Title: LOC100792737 – Probable 6-phosphogluconolactonase, Glycine max

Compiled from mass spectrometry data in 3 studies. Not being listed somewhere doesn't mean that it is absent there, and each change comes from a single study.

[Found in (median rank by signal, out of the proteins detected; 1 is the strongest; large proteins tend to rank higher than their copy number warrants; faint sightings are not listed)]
alternative protein food	no. 440 of 4300 (1 study)
seed	no. 500 of 3500 (1 study)
radicle	no. 1800 of 3100 (1 study)